Saccharomyces cerevisiae EXG1 – Glucan 1,3-beta-glucosidase I/II [P23776]

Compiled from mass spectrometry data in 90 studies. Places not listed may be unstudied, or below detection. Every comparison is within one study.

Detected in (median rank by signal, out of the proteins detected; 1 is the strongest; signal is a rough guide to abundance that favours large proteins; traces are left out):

- colonies [rank 360 of 2500 (1 study)]
- cultured cells [rank 740 of 3000 (81 studies, middle half 560 to 1000)]
- meiotic cells [rank 830 of 2600 (1 study)]

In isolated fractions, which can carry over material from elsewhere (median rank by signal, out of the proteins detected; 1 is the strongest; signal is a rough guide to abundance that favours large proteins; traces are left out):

- cultured cells, soluble fraction [rank 360 of 2700 (2 studies, 280 to 440)]
- cultured cells, 24,000 g pellet [rank 620 of 3400 (1 study)]
- cultured cells, 12,000 g pellet [rank 740 of 3600 (1 study)]

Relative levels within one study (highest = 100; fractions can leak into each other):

- fractions of cultured cells: 24,000 g pellet 100, 12,000 g pellet 100, 6,000 g pellet 57, 1,000 g pellet 51, down to 78,000 g pellet 12

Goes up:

- tunicamycin (4 h) vs untreated, in rpn4 deletion cells [wild-type Saccharomyces cerevisiae cells grown in SCD medium]: 1.7× (n=4)
- nitrogen limitation (C/N 30) vs carbon limitation [Saccharomyces cerevisiae chemostat cultures at dilution rate 0.2 per hour]: 2.5× (n=2)
- nitrogen limitation (C/N 50) vs carbon limitation [Saccharomyces cerevisiae chemostat cultures at dilution rate 0.2 per hour]: 4.1× (n=2)
- nitrogen limitation (C/N 115) vs carbon limitation [Saccharomyces cerevisiae chemostat cultures at dilution rate 0.2 per hour]: 3.2× (n=2)
- 12 °C vs 30 °C [Saccharomyces cerevisiae bioethanol strain Ethanol Red grown in anaerobic glucose-limited chemostats]: 7.6× (n=3)
- Hsf1 depletion with Msn2/Msn4 deletion vs wild type, at 37 °C for 60 min [Saccharomyces cerevisiae cells]: 6.5× (n=3)
- Hsf1 depletion with Msn2/Msn4 deletion vs control strain, at 37 °C for 30 min [Saccharomyces cerevisiae anchor-away strain cells]: 2.5× (n=3)
- desiccated and rehydrated soluble fraction vs total lysate [clarified lysate of Saccharomyces cerevisiae BY4742 cells from log-phase culture]: 1.8× (n=3)
- 8 mM DTT (2 h) vs untreated [whole-cell homogenate of Saccharomyces cerevisiae (strain SSY122) cells grown in SCD medium]: 21× (n=3)
- 2 ug/ml tunicamycin (3 h) vs untreated [whole-cell homogenate of Saccharomyces cerevisiae (strain SSY122) cells grown in SCD medium]: 19× (n=3)
- vps1 deletion vs wild type [vacuoles isolated from Saccharomyces cerevisiae cells]: 2.3× (n=3)

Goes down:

- whi2 deletion vs wild type [Saccharomyces cerevisiae P1 strain colonies grown 4 days on GMA medium]: 1.8× (n=3)
- psr1 psr2 double deletion vs wild type [Saccharomyces cerevisiae P1 strain colonies grown 4 days on GMA medium]: 2.1× (n=3)
- 42 °C for 30 min vs 25 °C [Saccharomyces cerevisiae cultures (total lysate)]: 1.7× (n=3)
- 42 °C for 30 min vs 25 °C [soluble fraction of Saccharomyces cerevisiae cultures]: 1.9× (n=6)
- 46 °C for 30 min vs 25 °C [soluble fraction of Saccharomyces cerevisiae cultures]: 2.7× (n=3)
- NatA knockout vs wild type, both grown on glycerol [BY4741 yeast cells]: 1.8× (n=3)
- Zeocin vs untreated, in wild-type cells [chromatin fraction of alpha-factor G1-arrested Saccharomyces cerevisiae cells]: 1.4× (n=3)
- 37 °C for 60 min vs 25 °C, wild type [Saccharomyces cerevisiae cells]: 2.9× (n=3)
- 42 °C for 60 min vs 25 °C, wild type [Saccharomyces cerevisiae cells]: 2× (n=3)
- 42 °C for 60 min vs 25 °C, Hsf1-depleted Msn2/4-deleted cells [Saccharomyces cerevisiae cells]: 1.9× (n=3)
- 0.45 mM H2O2 (15 min) vs untreated, monosome fraction [sucrose gradient fractions of formaldehyde-crosslinked cytoplasmic extracts from Saccharomyces cerevisiae BY4741 cells]: 3.4× (n=4)
- PMR1 deletion vs wild type [Saccharomyces cerevisiae cells grown on synthetic minimal glucose medium for 24 h]: 1.6× (n=3)
- 41°C for 4 h vs 25°C, in wild-type [Saccharomyces cerevisiae BY4741 cells grown in YPD]: 2× (n=3)
- heat stress (39 C) vs unstressed [formaldehyde cross-linked total lysate (low-speed clarified) of Saccharomyces cerevisiae cells expressing Myc-tagged Tpk3]: 1.6× (n=3)
- heat stress (39 C) vs unstressed, supernatant fraction [high-speed sedimentation fractions of cross-linked lysate of Saccharomyces cerevisiae cells expressing Myc-tagged Tpk3]: 1.6× (n=3)
- 2 h glycerol at 37°C vs glucose, wild type [Saccharomyces cerevisiae BY4741 cells]: 3.4× (n=4)
- pho81 deletion vs wild type, both under phosphate starvation [Saccharomyces cerevisiae W303-derived yeast cells]: 1.6× (n=3)
- atg13 pho81 double deletion vs wild type, both under phosphate starvation [Saccharomyces cerevisiae W303-derived yeast cells]: 1.6× (n=3)
- atg13 deletion vs wild type, both under nitrogen starvation [Saccharomyces cerevisiae W303-derived yeast cells]: 1.5× (n=3)
- atg13 pho81 double deletion vs wild type, both under nitrogen starvation [Saccharomyces cerevisiae W303-derived yeast cells]: 1.5× (n=3)
- oleate vs glucose as carbon source [whole cells of Saccharomyces cerevisiae strain BY4741]: 1.8× (n=4)
- glucose starvation in SC medium for 20 h vs exponential growth in glucose medium [haploid Saccharomyces cerevisiae cells grown in SCD medium]: 4× (n=4)

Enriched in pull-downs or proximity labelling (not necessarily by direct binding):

- HA-PUB1 mutant N pull-down vs background control pull-down [anti-HA pull-downs from Saccharomyces cerevisiae cell lysates]: 4× (n=5)
- wild-type uS5-FTP pull-down vs FTP alone [FTP affinity purifications from Saccharomyces cerevisiae cells]: quantified only in uS5 wild type (n=4)
- Mcm4-GFP pull-down vs untagged control, both untreated [GFP-trap pull-downs from Saccharomyces cerevisiae W303 cells]: 7.2× (n=4)
- Mcm4-GFP pull-down vs untagged control, both with MMS [GFP-trap pull-downs from Saccharomyces cerevisiae W303 cells]: 8.1× (n=3)